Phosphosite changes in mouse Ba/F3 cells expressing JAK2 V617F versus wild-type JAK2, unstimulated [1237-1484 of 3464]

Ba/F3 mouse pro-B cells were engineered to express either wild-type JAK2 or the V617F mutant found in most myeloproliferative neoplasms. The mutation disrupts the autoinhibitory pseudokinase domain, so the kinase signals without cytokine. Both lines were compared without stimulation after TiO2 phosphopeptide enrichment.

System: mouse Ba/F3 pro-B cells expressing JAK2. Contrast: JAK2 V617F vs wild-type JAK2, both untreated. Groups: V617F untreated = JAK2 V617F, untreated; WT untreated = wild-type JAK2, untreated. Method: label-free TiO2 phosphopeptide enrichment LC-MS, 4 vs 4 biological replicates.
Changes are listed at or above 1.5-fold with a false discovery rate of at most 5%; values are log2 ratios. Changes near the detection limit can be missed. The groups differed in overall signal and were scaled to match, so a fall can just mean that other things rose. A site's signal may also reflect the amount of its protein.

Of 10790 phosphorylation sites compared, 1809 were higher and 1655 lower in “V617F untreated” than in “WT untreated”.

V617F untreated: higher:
Git1 S601 [Q68FF6]: +1.6, 4/4 agree; Kdm2a T713 [P59997]: +1.6, 4/4 agree; Gtse1 S68 [Q8R080]: +1.6, 4/4 agree; Taf7 S256 [Q9R1C0]: +1.6, 4/4 agree; Tmem115 S320 [Q9WUH1]: +1.6, 4/4 agree; Med1 S1484 [Q925J9]: +1.6, 4/4 agree; Cntrob S779 [Q8CB62]: +1.6, 4/4 agree; Prkca T497 [P20444]: +1.6, 4/4 agree; Pxn S126 [Q8VI36]: +1.6, 4/4 agree; Nek9 S13 [Q8K1R7]: +1.6, 3/3 agree; Tbkbp1 S385 [A2A9T0]: +1.6, 2/2 agree; Cast S324 [P51125]: +1.6, 4/4 agree; Srpk2 S487 [O54781]: +1.6, 4/4 agree; Hivep1 S591 [Q03172]: +1.6, 4/4 agree; Znf768 S36 [Q8R0T2]: +1.6, 4/4 agree; Dok1 S415 [P97465]: +1.6, 4/4 agree; Champ1 S617 [Q8K327]: +1.6, 4/4 agree; Sos1 T1249 [Q62245]: +1.6, 4/4 agree; Caap1 S68 [Q8VDY9]: +1.6, 4/4 agree; Tcf12 S333 [Q61286]: +1.6, 2/2 agree; Reps1 T481 [O54916]: +1.6, 4/4 agree; Hax1 S190 [O35387]: +1.6, 3/3 agree; Pds5b S1257 [Q4VA53]: +1.6, 4/4 agree; Ube4b S105 [Q9ES00]: +1.6, 4/4 agree; Ube3a S8 [O08759]: +1.6, 3/3 agree.
Gpatch2 S114 and/or S116 [Q7TQC7]: +1.6, 4/4 agree; Rbm17 S222 [Q8JZX4]: +1.6, 3/3 agree; Asap1 S741 [Q9QWY8]: +1.6, 4/4 agree; Zcchc8 S503 [Q9CYA6]: +1.6, 4/4 agree; Cep131 T10 [Q62036]: +1.6, 4/4 agree; Cep131 S14 [Q62036]: +1.6, 4/4 agree; Bap1 S327 [Q99PU7]: +1.6, 4/4 agree; Phactr4 S334 [Q501J7]: +1.6, 3/3 agree; Txlna S522 [Q6PAM1]: +1.6, 4/4 agree; Atrx S1908 [Q61687]: +1.5, 4/4 agree; Ccnyl1 S111 [D3YUJ3]: +1.5, 3/3 agree; Thoc2 S1217 [B1AZI6]: +1.5, 3/3 agree; Slc45a4 S44 [Q0P5V9]: +1.5, 4/4 agree; Arhgap10 S710 and/or S715 [Q6Y5D8]: +1.5, 4/4 agree; Clint1 T302 [Q99KN9]: +1.5, 2/2 agree; Usp37 S650 [Q8C0R0]: +1.5, 4/4 agree; Pom121 S367 [Q8K3Z9]: +1.5, 4/4 agree; Phf2 S1060 [Q9WTU0]: +1.5, 3/3 agree; Epor S419 [P14753]: +1.5, 4/4 agree; Srpk2 S490 [O54781]: +1.5, 4/4 agree; Bclaf1 S275 [Q8K019]: +1.5, 4/4 agree; Nup133 S492 [Q8R0G9]: +1.5, 4/4 agree; Stat5b S128 [P42232]: +1.5, 3/3 agree; Trpm7 S1386 [Q923J1]: +1.5, 4/4 agree; Tnrc18 S917 and/or S921 [Q80WC3]: +1.5, 4/4 agree.
Vrk3 S55 [Q8K3G5]: +1.5, 4/4 agree; Hnrnpa0 S88 [Q9CX86]: +1.5, 3/3 agree; Caap1 S71 [Q8VDY9]: +1.5, 2/2 agree; Cenpa S16 [O35216]: +1.5, 4/4 agree; Bard1 T381 [O70445]: +1.5, 4/4 agree; Vamp4 S90 [O70480]: +1.5, 4/4 agree; Nup214 S1139 [Q80U93]: +1.5, 3/3 agree; Dot1l S888 [F7CVL0]: +1.5, 4/4 agree; Mybbp1a S1160 [Q7TPV4]: +1.5, 4/4 agree; Tmem63b S115 [Q3TWI9]: +1.5, 4/4 agree; Gab2 Y603 [Q9Z1S8]: +1.5, 4/4 agree; Pias1 S466 and/or S467 [O88907]: +1.5, 4/4 agree; Pias1 S468 [O88907]: +1.5, 4/4 agree; Ncoa2 S210 [Q61026]: +1.5, 2/2 agree; Arhgap28 S56 [Q8BN58]: +1.5, 4/4 agree; Arhgap19 S422 [Q8BRH3]: +1.5, 4/4 agree; Gtse1 S73 [Q8R080]: +1.5, 4/4 agree; Rps6kc1 S558 [Q8BLK9]: +1.5, 4/4 agree; Nasp S483 [Q99MD9]: +1.5, 2/2 agree; Rplp2 S16 [P99027]: +1.5, 3/3 agree; Nsun2 S592 [Q1HFZ0]: +1.5, 4/4 agree; Dock2 S587 [Q8C3J5]: +1.5, 2/2 agree; Bcl9l S972 [Q67FY2]: +1.5, 4/4 agree.

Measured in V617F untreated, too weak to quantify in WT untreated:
Phf2 S893 [Q9WTU0]: 4/4 replicates; Nipbl T599 [Q6KCD5]: 4/4 replicates; Ice1 S1677 [E9Q286]: 4/4 replicates; Ccnyl1 S352 [D3YUJ3]: 4/4 replicates; Bltp1 S3894 [A2AAE1]: 4/4 replicates; Pdzd2 S1985 [E9Q1M1]: 4/4 replicates; Tbc1d9b S1251 [Q5SVR0]: 4/4 replicates; Bmp2k S1022 [Q91Z96]: 4/4 replicates; Tmem237 S119 [Q3V0J1]: 4/4 replicates; Rfc4 S28 [Q99J62]: 4/4 replicates.
Maged2 S265 [Q9ER67]: 4/4 replicates; Osbpl11 S194 [Q8CI95]: 4/4 replicates; Trip12 S1409 and/or T1410 [G5E870]: 4/4 replicates; Tsc2 S1365 [Q61037]: 4/4 replicates; Eif5b S184 [Q05D44]: 4/4 replicates; Rapgef6 S1206 [Q5NCJ0]: 4/4 replicates; Tpr S1259 [F6ZDS4]: 4/4 replicates; Wdr91 S255 [Q7TMQ7]: 4/4 replicates; Mapre2 S199 [Q8R001]: 4/4 replicates; Slmap S469 [Q3URD3]: 4/4 replicates.
8030462N17Rik S143 [Q0VAW6]: 4/4 replicates; Irak4 S152 [Q8R4K2]: 4/4 replicates; Rps28 S23 [P62858]: 4/4 replicates; Tbc1d4 S830 [Q8BYJ6]: 4/4 replicates; Nbn S644 [Q9R207]: 4/4 replicates; Akap8 S336 [Q9DBR0]: 4/4 replicates; Szt2 S1644 [A2A9C3]: 4/4 replicates; Lmnb2 T421 [P21619]: 4/4 replicates; Gab2 S282 [Q9Z1S8]: 4/4 replicates; Ice1 T1685 [E9Q286]: 4/4 replicates.
Rif1 S2138 [Q6PR54]: 4/4 replicates; Cpsf3 S659 [Q9QXK7]: 4/4 replicates; Ppp4r2 S218 [Q0VGB7]: 4/4 replicates; Rnf213 S3236 [E9Q555]: 4/4 replicates; Psen2 S25 [Q61144]: 4/4 replicates; Znf106 S878 [O88466]: 4/4 replicates; Rybp S130 [Q8CCI5]: 4/4 replicates; Mki67 T2122 [E9PVX6]: 4/4 replicates; Rnps1 S120 [Q99M28]: 4/4 replicates; Arb2a S400 [Q3TNH5]: 4/4 replicates.
Prr12 S1727 [E9PYL2]: 4/4 replicates; Trip11 S1839 and/or T1843 [E9Q512]: 4/4 replicates; Mcm6 S758 [P97311]: 4/4 replicates; Hivep1 S65 [Q03172]: 4/4 replicates; Zc3h11a S108 [Q6NZF1]: 4/4 replicates; Ubr1 S15 [O70481]: 4/4 replicates; Znf318 T603 [Q99PP2]: 4/4 replicates; Ap4e1 S853 and/or S857 [Q80V94]: 4/4 replicates; Trim30a S260 [P15533]: 4/4 replicates; Marf1 S711 [Q8BJ34]: 4/4 replicates.
Inpp5d S775 [Q9ES52]: 4/4 replicates; Mtmr12 S601 [Q80TA6]: 4/4 replicates; Birc2 S153 [Q62210]: 4/4 replicates; Lcp1 S7 [Q61233]: 4/4 replicates; Ripk1 S415 [Q60855]: 4/4 replicates; Kif23 S860 [E9Q5G3]: 4/4 replicates; Hmgxb4 S102 and/or S105 [Q80Y32]: 4/4 replicates; Aldh1l1 S678 [Q8R0Y6]: 4/4 replicates; Ric1 S1036 [Q69ZJ7]: 4/4 replicates; Rwdd4 S28 [Q9CPR1]: 4/4 replicates.
Tsr1 S798 [Q5SWD9]: 4/4 replicates; Tsr1 S794 [Q5SWD9]: 4/4 replicates; Ccdc66 S595 [Q6NS45]: 4/4 replicates; Sec62 S357 [Q8BU14]: 4/4 replicates; Fchsd2 S669 [Q3USJ8]: 4/4 replicates; Ppp2r5b S20 [Q6PD28]: 4/4 replicates; Ppp2r5b S16 [Q6PD28]: 4/4 replicates; Map1b S1013 [P14873]: 4/4 replicates; Kidins220 S1741 [E9Q9B7]: 4/4 replicates; Ctif S72 [Q6PEE2]: 4/4 replicates.
Znf787 S46 [Q8BIF9]: 4/4 replicates; Ofd1 S619 and/or S620 and/or S623 [Q80Z25]: 4/4 replicates; Habp4 S108 [Q9JKS5]: 4/4 replicates.

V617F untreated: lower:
Pcyt1a S321 [P49586]: -1.5, 2/2 agree; Prrc2a S1382 [Q7TSC1]: -1.5, 3/3 agree; Mast3 S156 [Q3U214]: -1.5, 3/3 agree; Bclaf3 S600 [A2AG58]: -1.5, 3/3 agree; Arhgef7 S228 [Q9ES28]: -1.5, 4/4 agree; Srrm2 S1825 [Q8BTI8]: -1.5, 4/4 agree; Rif1 S1027 [Q6PR54]: -1.5, 4/4 agree; Cbx8 S164 [Q9QXV1]: -1.5, 4/4 agree; Chd3 S142 [B1AR17]: -1.5, 3/3 agree; Chd3 S145 [B1AR17]: -1.5, 3/3 agree; Lig3 S906 [P97386]: -1.5, 4/4 agree; Hdgfl2 S640 [Q3UMU9]: -1.5, 4/4 agree; Tshz1 S489 [Q5DTH5]: -1.5, 3/3 agree; Dbr1 S505 [Q923B1]: -1.5, 4/4 agree; Bclaf3 S15 and/or S17 [A2AG58]: -1.5, 4/4 agree; Surf6 S55 [P70279]: -1.5, 3/3 agree; Rapgef1 S311 [Q91ZZ2]: -1.5, 4/4 agree; Sec62 S313 [Q8BU14]: -1.5, 3/3 agree; Msl3 S371 [Q9WVG9]: -1.5, 3/3 agree; Slain2 S392 [Q8CI08]: -1.5, 4/4 agree; Palm T141 [Q9Z0P4]: -1.5, 4/4 agree; Tmsb4x T40 [P20065]: -1.5, 4/4 agree; Palm T145 [Q9Z0P4]: -1.5, 4/4 agree; Capg S341 [P24452]: -1.5, 3/3 agree; Gmip S433 [Q6PGG2]: -1.5, 4/4 agree; Srpk1 S309 [O70551]: -1.5, 4/4 agree.
Ssbp4 S320 [Q3U4B1]: -1.5, 4/4 agree; Bysl S97 [O54825]: -1.5, 2/2 agree; Slx4 S909 [Q6P1D7]: -1.5, 4/4 agree; Mia2 S1190 [Q91ZV0]: -1.5, 4/4 agree; Mia2 S1188 [Q91ZV0]: -1.5, 4/4 agree; Znf687 S266 [Q9D2D7]: -1.5, 3/3 agree; Rgs19 S22 and/or S24 and/or S25 [Q9CX84]: -1.5, 3/3 agree; Zc3h13 S1344 [E9Q784]: -1.5, 4/4 agree; Arhgap6 S669 [O54834]: -1.5, 4/4 agree; Hirip3 S575 [Q8BLH7]: -1.5, 4/4 agree; Plekha4 S562 [Q8VC98]: -1.5, 3/3 agree; Rnf168 S479 [Q80XJ2]: -1.5, 3/3 agree; Gbf1 S1790 [Q6DFZ1]: -1.5, 3/3 agree; Mycbp2 S2859 [Q7TPH6]: -1.5, 4/4 agree; Rsbn1 T793 [Q80T69]: -1.5, 4/4 agree; Prr12 Y907 [E9PYL2]: -1.5, 2/2 agree; Fam117a S213 [Q7TNF9]: -1.5, 3/3 agree; Srrm2 S1556 [Q8BTI8]: -1.5, 4/4 agree; Sipa1l1 S1528 [Q8C0T5]: -1.5, 4/4 agree; Fam117a S67 [Q7TNF9]: -1.5, 4/4 agree; Terf2 S399 [O35144]: -1.5, 4/4 agree; Hnrnpk S420 [P61979]: -1.5, 2/2 agree; Dock5 S1832 [B2RY04]: -1.5, 4/4 agree; Rrbp1 S786 [Q99PL5]: -1.5, 4/4 agree; Arhgef2 S142 [Q60875]: -1.5, 4/4 agree; Sfswap S863 [Q3USH5]: -1.5, 4/4 agree.
Naa38 S29 [Q9D2U5]: -1.5, 3/3 agree; Lbr S67 [Q3U9G9]: -1.5, 4/4 agree; Srsf10 S256 [Q9R0U0]: -1.5, 4/4 agree; Srrm2 S1097 [Q8BTI8]: -1.5, 4/4 agree; Gramd1a S265 [Q8VEF1]: -1.5, 3/3 agree; Vps4a S97 [Q8VEJ9]: -1.5, 4/4 agree; Fosl2 S200 [P47930]: -1.5, 4/4 agree; Nbn S433 [Q9R207]: -1.5, 4/4 agree; Pak2 S20 [Q8CIN4]: -1.4, 2/2 agree; Pum2 S181 [Q80U58]: -1.4, 4/4 agree; Srsf10 S158 [Q9R0U0]: -1.4, 4/4 agree; Cfl1 T25 [P18760]: -1.4, 4/4 agree; Champ1 S532 [Q8K327]: -1.4, 4/4 agree; Gata2 S192 [O09100]: -1.4, 4/4 agree; Dnttip2 S336 [Q8R2M2]: -1.4, 3/3 agree; Tiam1 S231 [Q60610]: -1.4, 4/4 agree; Zzef1 S1538 [Q5SSH7]: -1.4, 4/4 agree; Srrm2 T252 [Q8BTI8]: -1.4, 4/4 agree; Zc3h13 S1256 [E9Q784]: -1.4, 4/4 agree; Tcof1 S1216 [O08784]: -1.4, 4/4 agree.

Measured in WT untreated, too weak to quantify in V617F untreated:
Cux1 T894 and/or S898 [H3BLS0]: 4/4 replicates; Homez T443 [Q80W88]: 4/4 replicates; Fndc3a S213 [Q8BX90]: 4/4 replicates; Ssrp1 S668 [Q08943]: 4/4 replicates; Fkbp15 S294 [Q6P9Q6]: 4/4 replicates; Map3k6 S958 [Q9WTR2]: 4/4 replicates; Hs1bp3 S3 [Q3TC93]: 4/4 replicates; Snrpd2 S2 [P62317]: 4/4 replicates; Ric1 S1171 and/or S1174 [Q69ZJ7]: 4/4 replicates; Mtdh T96 [Q80WJ7]: 4/4 replicates; Kcnq5 S832 [Q9JK45]: 4/4 replicates; Pnn S84 [O35691]: 4/4 replicates; Clint1 S171 [Q99KN9]: 4/4 replicates; Clint1 S174 [Q99KN9]: 4/4 replicates; Senp3 S102 [Q9EP97]: 4/4 replicates; Fam53a S265 [E9PV82]: 4/4 replicates; Deptor S265 [Q570Y9]: 4/4 replicates; Rps14 T140 [P62264]: 4/4 replicates; Pts S27 [Q9R1Z7]: 4/4 replicates; Itgb1bp1 S25 [O35671]: 4/4 replicates; Cabin1 S449 [G3X8Q1]: 4/4 replicates; Exo1 S737 [Q9QZ11]: 4/4 replicates; Stx4 S208 [P70452]: 4/4 replicates.
Ywhae S46 [P62259]: 4/4 replicates; Rnf214 S27 [Q8BFU3]: 4/4 replicates; Bcl9 S916 [Q9D219]: 4/4 replicates; Zeb2 S731 [Q9R0G7]: 4/4 replicates; Dlgap5 T617 and/or S620 [Q8K4R9]: 4/4 replicates; Ranbp2 S990 [Q9ERU9]: 4/4 replicates; Kif20b S1694 [Q80WE4]: 4/4 replicates.